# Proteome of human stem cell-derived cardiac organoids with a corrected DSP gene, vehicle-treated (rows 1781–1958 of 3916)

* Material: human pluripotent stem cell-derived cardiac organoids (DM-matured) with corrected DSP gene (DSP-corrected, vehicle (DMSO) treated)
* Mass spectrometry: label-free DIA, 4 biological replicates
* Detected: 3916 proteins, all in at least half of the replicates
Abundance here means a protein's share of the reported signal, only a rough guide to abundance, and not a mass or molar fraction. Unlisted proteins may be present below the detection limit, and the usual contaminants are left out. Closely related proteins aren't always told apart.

{"rank": 1781, "gene": "AMT", "accession": "P48728", "name": "Aminomethyltransferase, mitochondrial", "abundance (ppm)": 69, "detected in": "4/4"}
{"rank": 1782, "gene": "DCTN4", "accession": "Q9UJW0", "name": "Dynactin subunit 4", "abundance (ppm)": 69, "detected in": "4/4"}
{"rank": 1783, "gene": "PRKAG2", "accession": "Q9UGJ0", "name": "5'-AMP-activated protein kinase subunit gamma-2", "abundance (ppm)": 69, "detected in": "4/4"}
{"rank": 1784, "gene": "LYPLAL1", "accession": "Q5VWZ2", "name": "Lysophospholipase-like protein 1", "abundance (ppm)": 69, "detected in": "4/4"}
{"rank": 1785, "gene": "HERC4", "accession": "Q5GLZ8", "name": "Probable E3 ubiquitin-protein ligase HERC4", "abundance (ppm)": 68, "detected in": "4/4"}
{"rank": 1786, "gene": "FXR2", "accession": "P51116", "name": "RNA-binding protein FXR2", "abundance (ppm)": 68, "detected in": "4/4"}
{"rank": 1787, "gene": "PRPSAP2", "accession": "O60256", "name": "Phosphoribosyl pyrophosphate synthase-associated protein 2", "abundance (ppm)": 68, "detected in": "4/4"}
{"rank": 1788, "gene": "CAVIN1", "accession": "Q6NZI2", "name": "Caveolae-associated protein 1", "abundance (ppm)": 68, "detected in": "4/4"}
{"rank": 1789, "gene": "NTPCR", "accession": "Q9BSD7", "name": "Cancer-related nucleoside-triphosphatase", "abundance (ppm)": 68, "detected in": "4/4"}
{"rank": 1790, "gene": "GAPVD1", "accession": "Q14C86", "name": "GTPase-activating protein and VPS9 domain-containing protein 1", "abundance (ppm)": 68, "detected in": "4/4"}
{"rank": 1791, "gene": "RBM4/RBM4B", "accession": "Q9BWF3", "name": "RNA-binding protein 4", "abundance (ppm)": 68, "detected in": "4/4"}
{"rank": 1792, "gene": "SPHKAP", "accession": "Q2M3C7", "name": "A-kinase anchor protein SPHKAP", "abundance (ppm)": 68, "detected in": "4/4"}
{"rank": 1793, "gene": "ASL", "accession": "P04424", "name": "Argininosuccinate lyase", "abundance (ppm)": 68, "detected in": "4/4"}
{"rank": 1794, "gene": "SACM1L", "accession": "Q9NTJ5", "name": "Phosphatidylinositol-3-phosphatase SAC1", "abundance (ppm)": 68, "detected in": "4/4"}
{"rank": 1795, "gene": "PDAP1", "accession": "Q13442", "name": "28 kDa heat- and acid-stable phosphoprotein", "abundance (ppm)": 68, "detected in": "4/4"}
{"rank": 1796, "gene": "TBC1D4", "accession": "O60343", "name": "TBC1 domain family member 4", "abundance (ppm)": 68, "detected in": "4/4"}
{"rank": 1797, "gene": "ISCA2", "accession": "Q86U28", "name": "Iron-sulfur cluster assembly 2 homolog, mitochondrial", "abundance (ppm)": 68, "detected in": "4/4"}
{"rank": 1798, "gene": "PSMD5", "accession": "Q16401", "name": "26S proteasome non-ATPase regulatory subunit 5", "abundance (ppm)": 68, "detected in": "4/4"}
{"rank": 1799, "gene": "DNAJB8/DNAJB2/DNAJB6", "accession": "Q8NHS0", "name": "DnaJ homolog subfamily B member 8", "abundance (ppm)": 68, "detected in": "4/4"}
{"rank": 1800, "gene": "ARMCX1", "accession": "Q9P291", "name": "Armadillo repeat-containing X-linked protein 1", "abundance (ppm)": 68, "detected in": "4/4"}
{"rank": 1801, "gene": "USP39", "accession": "Q53GS9", "name": "Ubiquitin carboxyl-terminal hydrolase 39", "abundance (ppm)": 68, "detected in": "4/4"}
{"rank": 1802, "gene": "DNAJC9", "accession": "Q8WXX5", "name": "DnaJ homolog subfamily C member 9", "abundance (ppm)": 68, "detected in": "4/4"}
{"rank": 1803, "gene": "MAT2B", "accession": "Q9NZL9", "name": "Methionine adenosyltransferase 2 subunit beta", "abundance (ppm)": 68, "detected in": "4/4"}
{"rank": 1804, "gene": "ARL8B", "accession": "Q9NVJ2", "name": "ADP-ribosylation factor-like protein 8B", "abundance (ppm)": 68, "detected in": "4/4"}
{"rank": 1805, "gene": "SNRPC", "accession": "P09234", "name": "U1 small nuclear ribonucleoprotein C", "abundance (ppm)": 67, "detected in": "4/4"}
{"rank": 1806, "gene": "THY1", "accession": "P04216", "name": "Thy-1 membrane glycoprotein", "abundance (ppm)": 67, "detected in": "4/4"}
{"rank": 1807, "gene": "LEMD2", "accession": "Q8NC56", "name": "LEM domain-containing protein 2", "abundance (ppm)": 67, "detected in": "4/4"}
{"rank": 1808, "gene": "GADD45GIP1", "accession": "Q8TAE8", "name": "Large ribosomal subunit protein mL64", "abundance (ppm)": 67, "detected in": "4/4"}
{"rank": 1809, "gene": "PCYT2", "accession": "Q99447", "name": "Ethanolamine-phosphate cytidylyltransferase", "abundance (ppm)": 67, "detected in": "4/4"}
{"rank": 1810, "gene": "RABL6", "accession": "Q3YEC7", "name": "Rab-like protein 6", "abundance (ppm)": 67, "detected in": "4/4"}
{"rank": 1811, "gene": "TPR", "accession": "P12270", "name": "Nucleoprotein TPR", "abundance (ppm)": 67, "detected in": "4/4"}
{"rank": 1812, "gene": "COASY", "accession": "Q13057", "name": "Bifunctional coenzyme A synthase", "abundance (ppm)": 67, "detected in": "4/4"}
{"rank": 1813, "gene": "NMT1", "accession": "P30419", "name": "Glycylpeptide N-tetradecanoyltransferase 1", "abundance (ppm)": 67, "detected in": "4/4"}
{"rank": 1814, "gene": "HLA-G/HLA-B/HLA-E/…", "accession": "P17693", "name": "HLA class I histocompatibility antigen, alpha chain G", "abundance (ppm)": 67, "detected in": "4/4"}
{"rank": 1815, "gene": "MRPL13", "accession": "Q9BYD1", "name": "Large ribosomal subunit protein uL13m", "abundance (ppm)": 67, "detected in": "4/4"}
{"rank": 1816, "gene": "RCSD1", "accession": "Q6JBY9", "name": "CapZ-interacting protein", "abundance (ppm)": 67, "detected in": "4/4"}
{"rank": 1817, "gene": "MPI", "accession": "P34949", "name": "Mannose-6-phosphate isomerase", "abundance (ppm)": 67, "detected in": "4/4"}
{"rank": 1818, "gene": "FOXRED1", "accession": "Q96CU9", "name": "FAD-dependent oxidoreductase domain-containing protein 1", "abundance (ppm)": 67, "detected in": "4/4"}
{"rank": 1819, "gene": "CHID1", "accession": "Q9BWS9", "name": "Chitinase domain-containing protein 1", "abundance (ppm)": 67, "detected in": "4/4"}
{"rank": 1820, "gene": "TMED2", "accession": "Q15363", "name": "Transmembrane emp24 domain-containing protein 2", "abundance (ppm)": 67, "detected in": "4/4"}
{"rank": 1821, "gene": "AP1M1", "accession": "Q9BXS5", "name": "AP-1 complex subunit mu-1", "abundance (ppm)": 66, "detected in": "4/4"}
{"rank": 1822, "gene": "EXOSC2", "accession": "Q13868", "name": "Exosome complex component RRP4", "abundance (ppm)": 66, "detected in": "4/4"}
{"rank": 1823, "gene": "VPS29", "accession": "Q9UBQ0", "name": "Vacuolar protein sorting-associated protein 29", "abundance (ppm)": 66, "detected in": "4/4"}
{"rank": 1824, "gene": "MRPS10", "accession": "P82664", "name": "Small ribosomal subunit protein uS10m", "abundance (ppm)": 66, "detected in": "4/4"}
{"rank": 1825, "gene": "PLOD1", "accession": "Q02809", "name": "Procollagen-lysine,2-oxoglutarate 5-dioxygenase 1", "abundance (ppm)": 66, "detected in": "4/4"}
{"rank": 1826, "gene": "DRG1", "accession": "Q9Y295", "name": "Developmentally-regulated GTP-binding protein 1", "abundance (ppm)": 66, "detected in": "4/4"}
{"rank": 1827, "gene": "DTYMK", "accession": "P23919", "name": "Thymidylate kinase", "abundance (ppm)": 66, "detected in": "4/4"}
{"rank": 1828, "gene": "NADK2", "accession": "Q4G0N4", "name": "NAD kinase 2, mitochondrial", "abundance (ppm)": 66, "detected in": "4/4"}
{"rank": 1829, "gene": "UFL1", "accession": "O94874", "name": "E3 UFM1-protein ligase 1", "abundance (ppm)": 66, "detected in": "4/4"}
{"rank": 1830, "gene": "ARL8A", "accession": "Q96BM9", "name": "ADP-ribosylation factor-like protein 8A", "abundance (ppm)": 66, "detected in": "4/4"}
{"rank": 1831, "gene": "FUBP3", "accession": "Q96I24", "name": "Far upstream element-binding protein 3", "abundance (ppm)": 66, "detected in": "4/4"}
{"rank": 1832, "gene": "MAVS", "accession": "Q7Z434", "name": "Mitochondrial antiviral-signaling protein", "abundance (ppm)": 66, "detected in": "4/4"}
{"rank": 1833, "gene": "NLN", "accession": "Q9BYT8", "name": "Neurolysin, mitochondrial", "abundance (ppm)": 66, "detected in": "4/4"}
{"rank": 1834, "gene": "GATAD2B", "accession": "Q8WXI9", "name": "Transcriptional repressor p66-beta", "abundance (ppm)": 66, "detected in": "4/4"}
{"rank": 1835, "gene": "SFRP1", "accession": "Q8N474", "name": "Secreted frizzled-related protein 1", "abundance (ppm)": 66, "detected in": "4/4"}
{"rank": 1836, "gene": "DNAJA3", "accession": "Q96EY1", "name": "DnaJ homolog subfamily A member 3, mitochondrial", "abundance (ppm)": 66, "detected in": "4/4"}
{"rank": 1837, "gene": "PDP1", "accession": "Q9P0J1", "name": "[Pyruvate dehydrogenase [acetyl-transferring]]-phosphatase 1, mitochondrial", "abundance (ppm)": 66, "detected in": "4/4"}
{"rank": 1838, "gene": "LRPAP1", "accession": "P30533", "name": "Alpha-2-macroglobulin receptor-associated protein", "abundance (ppm)": 66, "detected in": "4/4"}
{"rank": 1839, "gene": "HCCS", "accession": "P53701", "name": "Holocytochrome c-type synthase", "abundance (ppm)": 66, "detected in": "4/4"}
{"rank": 1840, "gene": "SAE1", "accession": "Q9UBE0", "name": "SUMO-activating enzyme subunit 1", "abundance (ppm)": 66, "detected in": "4/4"}
{"rank": 1841, "gene": "NIT2", "accession": "Q9NQR4", "name": "Omega-amidase NIT2", "abundance (ppm)": 66, "detected in": "4/4"}
{"rank": 1842, "gene": "SNRPA", "accession": "P09012", "name": "U1 small nuclear ribonucleoprotein A", "abundance (ppm)": 65, "detected in": "4/4"}
{"rank": 1843, "gene": "HMGCL", "accession": "P35914", "name": "Hydroxymethylglutaryl-CoA lyase, mitochondrial", "abundance (ppm)": 65, "detected in": "4/4"}
{"rank": 1844, "gene": "RCC1", "accession": "P18754", "name": "Regulator of chromosome condensation", "abundance (ppm)": 65, "detected in": "4/4"}
{"rank": 1845, "gene": "HBA1", "accession": "P69905", "name": "Hemoglobin subunit alpha", "abundance (ppm)": 65, "detected in": "4/4"}
{"rank": 1846, "gene": "MAP1LC3B/MAP1LC3B2/MAP1LC3A", "accession": "Q9GZQ8", "name": "Microtubule-associated protein 1 light chain 3 beta", "abundance (ppm)": 65, "detected in": "4/4"}
{"rank": 1847, "gene": "MRPS30", "accession": "Q9NP92", "name": "Large ribosomal subunit protein mL65", "abundance (ppm)": 65, "detected in": "4/4"}
{"rank": 1848, "gene": "TIMM23/TIMM23B", "accession": "O14925", "name": "Mitochondrial import inner membrane translocase subunit Tim23", "abundance (ppm)": 65, "detected in": "4/4"}
{"rank": 1849, "gene": "PFDN5", "accession": "Q99471", "name": "Prefoldin subunit 5", "abundance (ppm)": 65, "detected in": "4/4"}
{"rank": 1850, "gene": "FHL3", "accession": "Q13643", "name": "Four and a half LIM domains protein 3", "abundance (ppm)": 65, "detected in": "4/4"}
{"rank": 1851, "gene": "ATPAF2", "accession": "Q8N5M1", "name": "ATP synthase mitochondrial F1 complex assembly factor 2", "abundance (ppm)": 65, "detected in": "4/4"}
{"rank": 1852, "gene": "MYO18B", "accession": "Q8IUG5", "name": "Unconventional myosin-XVIIIb", "abundance (ppm)": 65, "detected in": "4/4"}
{"rank": 1853, "gene": "CHLSN", "accession": "Q9BRJ6", "name": "Protein cholesin", "abundance (ppm)": 65, "detected in": "4/4"}
{"rank": 1854, "gene": "SEPTIN10", "accession": "Q9P0V9", "name": "Septin-10", "abundance (ppm)": 65, "detected in": "4/4"}
{"rank": 1855, "gene": "COQ9", "accession": "O75208", "name": "Ubiquinone biosynthesis protein COQ9, mitochondrial", "abundance (ppm)": 65, "detected in": "4/4"}
{"rank": 1856, "gene": "TBC1D5", "accession": "Q92609", "name": "TBC1 domain family member 5", "abundance (ppm)": 65, "detected in": "4/4"}
{"rank": 1857, "gene": "DPP3", "accession": "Q9NY33", "name": "Dipeptidyl peptidase 3", "abundance (ppm)": 65, "detected in": "4/4"}
{"rank": 1858, "gene": "HPRT1", "accession": "P00492", "name": "Hypoxanthine-guanine phosphoribosyltransferase", "abundance (ppm)": 65, "detected in": "4/4"}
{"rank": 1859, "gene": "RAD21", "accession": "O60216", "name": "Double-strand-break repair protein rad21 homolog", "abundance (ppm)": 65, "detected in": "4/4"}
{"rank": 1860, "gene": "TIMM29", "accession": "Q9BSF4", "name": "Mitochondrial import inner membrane translocase subunit Tim29", "abundance (ppm)": 65, "detected in": "4/4"}
{"rank": 1861, "gene": "MRPL47", "accession": "Q9HD33", "name": "Large ribosomal subunit protein uL29m", "abundance (ppm)": 65, "detected in": "4/4"}
{"rank": 1862, "gene": "SMAP1", "accession": "Q8IYB5", "name": "Stromal membrane-associated protein 1", "abundance (ppm)": 65, "detected in": "4/4"}
{"rank": 1863, "gene": "SKIC8", "accession": "Q9GZS3", "name": "Superkiller complex protein 8", "abundance (ppm)": 65, "detected in": "4/4"}
{"rank": 1864, "gene": "DERL1", "accession": "Q9BUN8", "name": "Derlin-1", "abundance (ppm)": 65, "detected in": "4/4"}
{"rank": 1865, "gene": "SMC3", "accession": "Q9UQE7", "name": "Structural maintenance of chromosomes protein 3", "abundance (ppm)": 65, "detected in": "4/4"}
{"rank": 1866, "gene": "EARS2", "accession": "Q5JPH6", "name": "Nondiscriminating glutamyl-tRNA synthetase EARS2, mitochondrial", "abundance (ppm)": 65, "detected in": "4/4"}
{"rank": 1867, "gene": "PCDH7", "accession": "O60245", "name": "Protocadherin-7", "abundance (ppm)": 65, "detected in": "4/4"}
{"rank": 1868, "gene": "DIP2B", "accession": "Q9P265", "name": "Disco-interacting protein 2 homolog B", "abundance (ppm)": 65, "detected in": "4/4"}
{"rank": 1869, "gene": "TM9SF3", "accession": "Q9HD45", "name": "Transmembrane 9 superfamily member 3", "abundance (ppm)": 65, "detected in": "4/4"}
{"rank": 1870, "gene": "VPS35L", "accession": "Q7Z3J2", "name": "VPS35 endosomal protein-sorting factor-like", "abundance (ppm)": 65, "detected in": "3/4"}
{"rank": 1871, "gene": "GLRX", "accession": "P35754", "name": "Glutaredoxin-1", "abundance (ppm)": 65, "detected in": "4/4"}
{"rank": 1872, "gene": "SF3A3", "accession": "Q12874", "name": "Splicing factor 3A subunit 3", "abundance (ppm)": 65, "detected in": "4/4"}
{"rank": 1873, "gene": "COL10A1", "accession": "Q03692", "name": "Collagen alpha-1(X) chain", "abundance (ppm)": 64, "detected in": "4/4"}
{"rank": 1874, "gene": "MRPS6", "accession": "P82932", "name": "Small ribosomal subunit protein bS6m", "abundance (ppm)": 64, "detected in": "4/4"}
{"rank": 1875, "gene": "TXLNB", "accession": "Q8N3L3", "name": "Beta-taxilin", "abundance (ppm)": 64, "detected in": "4/4"}
{"rank": 1876, "gene": "TMEM167A", "accession": "Q8TBQ9", "name": "Protein kish-A", "abundance (ppm)": 64, "detected in": "4/4"}
{"rank": 1877, "gene": "CXADR", "accession": "P78310", "name": "Coxsackievirus and adenovirus receptor", "abundance (ppm)": 64, "detected in": "4/4"}
{"rank": 1878, "gene": "PITPNA", "accession": "Q00169", "name": "Phosphatidylinositol transfer protein alpha isoform", "abundance (ppm)": 64, "detected in": "4/4"}
{"rank": 1879, "gene": "COPE", "accession": "O14579", "name": "Coatomer subunit epsilon", "abundance (ppm)": 64, "detected in": "4/4"}
{"rank": 1880, "gene": "TMED7", "accession": "Q9Y3B3", "name": "Transmembrane emp24 domain-containing protein 7", "abundance (ppm)": 64, "detected in": "4/4"}
{"rank": 1881, "gene": "SLC1A4", "accession": "P43007", "name": "Neutral amino acid transporter A", "abundance (ppm)": 64, "detected in": "4/4"}
{"rank": 1882, "gene": "HSBP1", "accession": "O75506", "name": "Heat shock factor-binding protein 1", "abundance (ppm)": 64, "detected in": "4/4"}
{"rank": 1883, "gene": "GLIPR2", "accession": "Q9H4G4", "name": "Golgi-associated plant pathogenesis-related protein 1", "abundance (ppm)": 64, "detected in": "4/4"}
{"rank": 1884, "gene": "LBH", "accession": "Q53QV2", "name": "Protein LBH", "abundance (ppm)": 64, "detected in": "4/4"}
{"rank": 1885, "gene": "BICD2", "accession": "Q8TD16", "name": "Protein bicaudal D homolog 2", "abundance (ppm)": 64, "detected in": "4/4"}
{"rank": 1886, "gene": "CDIPT", "accession": "O14735", "name": "CDP-diacylglycerol--inositol 3-phosphatidyltransferase", "abundance (ppm)": 64, "detected in": "4/4"}
{"rank": 1887, "gene": "MTX1", "accession": "Q13505", "name": "Metaxin-1", "abundance (ppm)": 64, "detected in": "4/4"}
{"rank": 1888, "gene": "MRPL43", "accession": "Q8N983", "name": "Large ribosomal subunit protein mL43", "abundance (ppm)": 64, "detected in": "4/4"}
{"rank": 1889, "gene": "PRPF6", "accession": "O94906", "name": "Pre-mRNA-processing factor 6", "abundance (ppm)": 64, "detected in": "4/4"}
{"rank": 1890, "gene": "ACYP2", "accession": "P14621", "name": "Acylphosphatase-2", "abundance (ppm)": 64, "detected in": "4/4"}
{"rank": 1891, "gene": "SF3B6", "accession": "Q9Y3B4", "name": "Splicing factor 3B subunit 6", "abundance (ppm)": 64, "detected in": "4/4"}
{"rank": 1892, "gene": "ATG3", "accession": "Q9NT62", "name": "Ubiquitin-like-conjugating enzyme ATG3", "abundance (ppm)": 64, "detected in": "4/4"}
{"rank": 1893, "gene": "CUL5", "accession": "Q93034", "name": "Cullin-5", "abundance (ppm)": 64, "detected in": "4/4"}
{"rank": 1894, "gene": "GCSH", "accession": "P23434", "name": "Glycine cleavage system H protein, mitochondrial", "abundance (ppm)": 63, "detected in": "4/4"}
{"rank": 1895, "gene": "DENR", "accession": "O43583", "name": "Density-regulated protein", "abundance (ppm)": 63, "detected in": "4/4"}
{"rank": 1896, "gene": "HSPB3", "accession": "Q12988", "name": "Heat shock protein beta-3", "abundance (ppm)": 63, "detected in": "4/4"}
{"rank": 1897, "gene": "PEF1", "accession": "Q9UBV8", "name": "Peflin", "abundance (ppm)": 63, "detected in": "4/4"}
{"rank": 1898, "gene": "MVK", "accession": "Q03426", "name": "Mevalonate kinase", "abundance (ppm)": 63, "detected in": "4/4"}
{"rank": 1899, "gene": "GSPT2", "accession": "Q8IYD1", "name": "Eukaryotic peptide chain release factor GTP-binding subunit ERF3B", "abundance (ppm)": 63, "detected in": "4/4"}
{"rank": 1900, "gene": "MYOM2", "accession": "P54296", "name": "Myomesin-2", "abundance (ppm)": 63, "detected in": "4/4"}
{"rank": 1901, "gene": "RBBP9", "accession": "O75884", "name": "Serine hydrolase RBBP9", "abundance (ppm)": 63, "detected in": "4/4"}
{"rank": 1902, "gene": "UBE3A", "accession": "Q05086", "name": "Ubiquitin-protein ligase E3A", "abundance (ppm)": 63, "detected in": "4/4"}
{"rank": 1903, "gene": "PPP4C", "accession": "P60510", "name": "Serine/threonine-protein phosphatase 4 catalytic subunit", "abundance (ppm)": 63, "detected in": "4/4"}
{"rank": 1904, "gene": "NARS2", "accession": "Q96I59", "name": "Asparaginyl-tRNA synthetase", "abundance (ppm)": 63, "detected in": "4/4"}
{"rank": 1905, "gene": "DYNLL1", "accession": "P63167", "name": "Dynein light chain 1, cytoplasmic", "abundance (ppm)": 63, "detected in": "4/4"}
{"rank": 1906, "gene": "TBL1X/TBL1XR1", "accession": "O60907", "name": "F-box-like/WD repeat-containing protein TBL1X", "abundance (ppm)": 63, "detected in": "4/4"}
{"rank": 1907, "gene": "PAIP1", "accession": "Q9H074", "name": "Polyadenylate-binding protein-interacting protein 1", "abundance (ppm)": 63, "detected in": "4/4"}
{"rank": 1908, "gene": "LYPLA2", "accession": "O95372", "name": "Acyl-protein thioesterase 2", "abundance (ppm)": 63, "detected in": "4/4"}
{"rank": 1909, "gene": "HMGCS1", "accession": "Q01581", "name": "Hydroxymethylglutaryl-CoA synthase, cytoplasmic", "abundance (ppm)": 63, "detected in": "4/4"}
{"rank": 1910, "gene": "RAE1", "accession": "P78406", "name": "mRNA export factor RAE1", "abundance (ppm)": 63, "detected in": "4/4"}
{"rank": 1911, "gene": "FKBP5", "accession": "Q13451", "name": "Peptidyl-prolyl cis-trans isomerase FKBP5", "abundance (ppm)": 62, "detected in": "4/4"}
{"rank": 1912, "gene": "UMPS", "accession": "P11172", "name": "Uridine 5'-monophosphate synthase", "abundance (ppm)": 62, "detected in": "3/4"}
{"rank": 1913, "gene": "USP7", "accession": "Q93009", "name": "Ubiquitin carboxyl-terminal hydrolase 7", "abundance (ppm)": 62, "detected in": "4/4"}
{"rank": 1914, "gene": "ARMT1", "accession": "Q9H993", "name": "Damage-control phosphatase ARMT1", "abundance (ppm)": 62, "detected in": "4/4"}
{"rank": 1915, "gene": "BCAP31", "accession": "P51572", "name": "B-cell receptor-associated protein 31", "abundance (ppm)": 62, "detected in": "4/4"}
{"rank": 1916, "gene": "RRBP1", "accession": "Q9P2E9", "name": "Ribosome-binding protein 1", "abundance (ppm)": 62, "detected in": "4/4"}
{"rank": 1917, "gene": "BPHL", "accession": "Q86WA6", "name": "Serine hydrolase BPHL", "abundance (ppm)": 62, "detected in": "4/4"}
{"rank": 1918, "gene": "NDUFAF4", "accession": "Q9P032", "name": "NADH dehydrogenase [ubiquinone] 1 alpha subcomplex assembly factor 4", "abundance (ppm)": 62, "detected in": "4/4"}
{"rank": 1919, "gene": "SNX5", "accession": "Q9Y5X3", "name": "Sorting nexin-5", "abundance (ppm)": 62, "detected in": "4/4"}
{"rank": 1920, "gene": "PSMF1", "accession": "Q92530", "name": "Proteasome inhibitor PI31 subunit", "abundance (ppm)": 62, "detected in": "4/4"}
{"rank": 1921, "gene": "CDK5RAP3", "accession": "Q96JB5", "name": "CDK5 regulatory subunit-associated protein 3", "abundance (ppm)": 62, "detected in": "4/4"}
{"rank": 1922, "gene": "SYNGR2", "accession": "O43760", "name": "Synaptogyrin-2", "abundance (ppm)": 62, "detected in": "4/4"}
{"rank": 1923, "gene": "NCKAP1", "accession": "Q9Y2A7", "name": "Nck-associated protein 1", "abundance (ppm)": 62, "detected in": "4/4"}
{"rank": 1924, "gene": "PLEKHA7", "accession": "Q6IQ23", "name": "Pleckstrin homology domain-containing family A member 7", "abundance (ppm)": 62, "detected in": "4/4"}
{"rank": 1925, "gene": "MRPL41", "accession": "Q8IXM3", "name": "Large ribosomal subunit protein mL41", "abundance (ppm)": 62, "detected in": "4/4"}
{"rank": 1926, "gene": "SORT1", "accession": "Q99523", "name": "Sortilin", "abundance (ppm)": 62, "detected in": "4/4"}
{"rank": 1927, "gene": "TMX4", "accession": "Q9H1E5", "name": "Thioredoxin-related transmembrane protein 4", "abundance (ppm)": 62, "detected in": "4/4"}
{"rank": 1928, "gene": "VPS45", "accession": "Q9NRW7", "name": "Vacuolar protein sorting-associated protein 45", "abundance (ppm)": 62, "detected in": "4/4"}
{"rank": 1929, "gene": "RBM42", "accession": "Q9BTD8", "name": "RNA-binding protein 42", "abundance (ppm)": 61, "detected in": "4/4"}
{"rank": 1930, "gene": "DYNLT1", "accession": "P63172", "name": "Dynein light chain Tctex-type 1", "abundance (ppm)": 61, "detected in": "4/4"}
{"rank": 1931, "gene": "SNW1", "accession": "Q13573", "name": "SNW domain-containing protein 1", "abundance (ppm)": 61, "detected in": "4/4"}
{"rank": 1932, "gene": "PLXNB2", "accession": "O15031", "name": "Plexin-B2", "abundance (ppm)": 61, "detected in": "4/4"}
{"rank": 1933, "gene": "MRPS25", "accession": "P82663", "name": "Small ribosomal subunit protein mS25", "abundance (ppm)": 61, "detected in": "4/4"}
{"rank": 1934, "gene": "GAB1", "accession": "Q13480", "name": "GRB2-associated-binding protein 1", "abundance (ppm)": 61, "detected in": "4/4"}
{"rank": 1935, "gene": "BZW1", "accession": "Q7L1Q6", "name": "eIF5-mimic protein 2", "abundance (ppm)": 61, "detected in": "4/4"}
{"rank": 1936, "gene": "RANGAP1", "accession": "P46060", "name": "Ran GTPase-activating protein 1", "abundance (ppm)": 61, "detected in": "4/4"}
{"rank": 1937, "gene": "MFN2", "accession": "O95140", "name": "Mitofusin-2", "abundance (ppm)": 61, "detected in": "4/4"}
{"rank": 1938, "gene": "GGCT", "accession": "O75223", "name": "Gamma-glutamylcyclotransferase", "abundance (ppm)": 61, "detected in": "4/4"}
{"rank": 1939, "gene": "CELF1", "accession": "Q92879", "name": "CUGBP Elav-like family member 1", "abundance (ppm)": 61, "detected in": "4/4"}
{"rank": 1940, "gene": "AKAP12", "accession": "Q02952", "name": "A-kinase anchor protein 12", "abundance (ppm)": 61, "detected in": "4/4"}
{"rank": 1941, "gene": "C11orf54", "accession": "Q9H0W9", "name": "Ester hydrolase C11orf54", "abundance (ppm)": 61, "detected in": "4/4"}
{"rank": 1942, "gene": "CCS", "accession": "O14618", "name": "Copper chaperone for superoxide dismutase", "abundance (ppm)": 61, "detected in": "4/4"}
{"rank": 1943, "gene": "NAA16/NAA15", "accession": "Q6N069", "name": "N-alpha-acetyltransferase 16, NatA auxiliary subunit", "abundance (ppm)": 61, "detected in": "4/4"}
{"rank": 1944, "gene": "MSH2", "accession": "P43246", "name": "DNA mismatch repair protein Msh2", "abundance (ppm)": 61, "detected in": "4/4"}
{"rank": 1945, "gene": "SEC24C", "accession": "P53992", "name": "Protein transport protein Sec24C", "abundance (ppm)": 61, "detected in": "4/4"}
{"rank": 1946, "gene": "HYPK", "accession": "Q9NX55", "name": "Huntingtin-interacting protein K", "abundance (ppm)": 61, "detected in": "4/4"}
{"rank": 1947, "gene": "CRMP1", "accession": "Q14194", "name": "Dihydropyrimidinase-related protein 1", "abundance (ppm)": 61, "detected in": "4/4"}
{"rank": 1948, "gene": "NCBP1", "accession": "Q09161", "name": "Nuclear cap-binding protein subunit 1", "abundance (ppm)": 61, "detected in": "4/4"}
{"rank": 1949, "gene": "FN3K", "accession": "Q9H479", "name": "Fructosamine-3-kinase", "abundance (ppm)": 61, "detected in": "4/4"}
{"rank": 1950, "gene": "PAPSS1", "accession": "O43252", "name": "Bifunctional 3'-phosphoadenosine 5'-phosphosulfate synthase 1", "abundance (ppm)": 60, "detected in": "4/4"}
{"rank": 1951, "gene": "XRN2", "accession": "Q9H0D6", "name": "5'-3' exoribonuclease 2", "abundance (ppm)": 60, "detected in": "4/4"}
{"rank": 1952, "gene": "STUB1", "accession": "Q9UNE7", "name": "E3 ubiquitin-protein ligase CHIP", "abundance (ppm)": 60, "detected in": "4/4"}
{"rank": 1953, "gene": "SMARCA5/SMARCA1", "accession": "O60264", "name": "SWI/SNF-related matrix-associated actin-dependent regulator of chromatin subfamily A member 5", "abundance (ppm)": 60, "detected in": "4/4"}
{"rank": 1954, "gene": "PPT1", "accession": "P50897", "name": "Palmitoyl-protein thioesterase 1", "abundance (ppm)": 60, "detected in": "4/4"}
{"rank": 1955, "gene": "VAC14", "accession": "Q08AM6", "name": "Protein VAC14 homolog", "abundance (ppm)": 60, "detected in": "4/4"}
{"rank": 1956, "gene": "SNX27", "accession": "Q96L92", "name": "Sorting nexin-27", "abundance (ppm)": 60, "detected in": "4/4"}
{"rank": 1957, "gene": "NUDT3", "accession": "O95989", "name": "Diphosphoinositol polyphosphate phosphohydrolase 1", "abundance (ppm)": 60, "detected in": "4/4"}
{"rank": 1958, "gene": "MRPL11", "accession": "Q9Y3B7", "name": "Large ribosomal subunit protein uL11m", "abundance (ppm)": 60, "detected in": "4/4"}